Soluble proteome of mouse Neuro-2a cells after 8 h of 5 µM MG132 versus DMSO

Neuro-2a mouse neuroblastoma cells were exposed for 8 hours to 5 µM MG132, a peptide aldehyde inhibitor of the proteasome, or to the DMSO solvent. Blocking the proteasome stops the clearance of ubiquitin-tagged proteins and can drive misfolded proteins into aggregates. The soluble fraction of the cell lysate was compared between the two treatments by SILAC mass spectrometry.

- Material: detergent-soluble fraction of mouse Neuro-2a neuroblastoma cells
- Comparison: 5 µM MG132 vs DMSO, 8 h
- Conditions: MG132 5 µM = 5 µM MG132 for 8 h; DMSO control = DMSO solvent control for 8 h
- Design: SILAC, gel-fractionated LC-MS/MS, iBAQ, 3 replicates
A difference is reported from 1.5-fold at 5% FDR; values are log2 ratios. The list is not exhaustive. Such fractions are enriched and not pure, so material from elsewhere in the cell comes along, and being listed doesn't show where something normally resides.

Of 943 proteins compared, 1 was higher and none lower in “MG132 5 µM” than in “DMSO control”.

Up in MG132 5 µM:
Ubc/Ubb/Rps27a/…: +1.6, 3/3 agree.

Polyubiquitin rises, consistent with ubiquitin-conjugated substrates building up when proteasome activity is blocked. Ubiquitin is encoded by several genes, including fusions with ribosomal proteins, which share peptides and are reported together.